## Escherichia coli mlaD, Intermembrane phospholipid transport system binding protein MlaD [P64604]

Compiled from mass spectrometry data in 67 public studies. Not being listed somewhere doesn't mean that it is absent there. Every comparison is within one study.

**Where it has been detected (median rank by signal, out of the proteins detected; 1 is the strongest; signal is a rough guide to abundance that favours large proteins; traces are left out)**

cultured cells (Escherichia coli with Escherichia phage hildybeyeler)	#530 of 2400 (1 study)
cultured cells (Escherichia coli with Piromyces finnis)	#570 of 1600 (1 study)
cultured cells	#610 of 1700 (53 studies, middle half 470 to 780)
biofilm	#680 of 2100 (2 studies, 660 to 700)
cultured cells (Escherichia coli with Escherichia virus T7)	#790 of 2700 (1 study)
cultured cells (Escherichia coli with Eggerthella lenta)	#560 of 1300 (1 study)
bdelloplasts (Escherichia coli with Bdellovibrio bacteriovorus)	#410 of 670 (1 study)
adhered cells	#520 of 1000 (1 study)

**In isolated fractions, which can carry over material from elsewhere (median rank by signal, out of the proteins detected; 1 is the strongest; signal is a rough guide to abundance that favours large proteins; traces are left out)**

cultured cells, 40S particles	#92 of 1000 (1 study)
cultured cells, 50S ribosomal particles	#94 of 860 (1 study)
cultured cells, Tris/Triton X-100-soluble fraction	#94 of 820 (1 study)
cultured cells, 30S ribosomal particles	#140 of 1000 (1 study)
cultured cells, 20S particles	#160 of 1100 (1 study)
cultured cells, Tris/SDS-soluble fraction	#170 of 650 (1 study)
cultured cells, membranes	#280 of 1600 (2 studies, 180 to 380)
cultured cells, membrane vesicles, gradient fraction 4	#320 of 2000 (1 study)
cultured cells, membrane vesicles, gradient fraction 5	#320 of 2000 (1 study)
cultured cells, inclusion bodies	#250 of 1100 (1 study)
cultured cells, insoluble fraction	#330 of 2000 (2 studies, 200 to 450)
cultured cells, membrane vesicles, gradient fraction 6	#370 of 2000 (1 study)
cultured cells, membrane vesicles, gradient fraction 3	#370 of 1600 (1 study)
cultured cells, membrane vesicles, gradient fraction 7	#450 of 2000 (1 study)

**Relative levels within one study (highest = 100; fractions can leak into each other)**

fractions of cultured cells: membrane vesicles, gradient fraction 4 100, membrane vesicles, gradient fraction 5 89, membrane vesicles, gradient fraction 3 74, membrane vesicles, gradient fraction 6 72, down to membrane vesicles 32
fractions of cultured cells: Tris/Triton X-100-soluble fraction 100, Tris/SDS-soluble fraction 39

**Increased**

editing-deficient IleRS vs wild-type IleRS, both with clpB deletion and norvaline added — Escherichia coli K-12 cells — 1.5-fold (n=4)
periplasmic hGH production (OmpA signal peptide) vs empty vector — Escherichia coli W3110 Δrha cells carrying a rhamnose-inducible expression vector, grown in LB — 2.2-fold (n=3)
90 min outgrowth vs stationary phase (0 min) — Escherichia coli K-12 cells growing in LB — 5.5-fold (n=2)
nitroxoline-resistant mutant M10 vs wild type — Escherichia coli ATCC 25922 grown to early stationary phase in Mueller-Hinton broth — 4.1-fold (n=4)
EPEC-1 infection (2 h) vs uninfected — human SNU-C5 colorectal cancer cells — 23-fold (n=2)
EPEC-2 infection (2 h) vs uninfected — human SNU-C5 colorectal cancer cells — 19-fold (n=2)
EPEC-1 TirAA infection (2 h) vs uninfected — human SNU-C5 colorectal cancer cells — 28-fold (n=2)

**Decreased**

early stationary phase vs exponential phase — Escherichia coli K-12 DH5α cells grown in M9LB medium — 1.3-fold (n=3)
5x rnpA49 amplification vs rnpA49 parent, both at 40 C — Escherichia coli K-12 MG1655 cultures — 1.4-fold (n=2)

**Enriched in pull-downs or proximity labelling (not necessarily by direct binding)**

PpiD-SPA pull-down vs control pull-down — anti-FLAG pull-downs of peptidisc-reconstituted membrane proteome from Escherichia coli K-12 cells — 5-fold (n=6)
DXPS-ABP 1 adduct pull-down vs biotin control — pull-downs from Escherichia coli MG1655 lysate with immobilized DXPS-ABP 1 adducts — 2.2-fold (n=3, technical repeats)

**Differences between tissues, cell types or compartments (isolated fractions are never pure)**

Tris/Triton X-100-soluble fraction vs Tris-soluble fraction — Escherichia coli K-12 MG1655 cells grown in LB to early stationary phase — quantified only in Triton-soluble (n=3)
Tris/SDS-soluble fraction vs Tris-soluble fraction — Escherichia coli K-12 MG1655 cells grown in LB to early stationary phase — quantified only in SDS-soluble (n=3)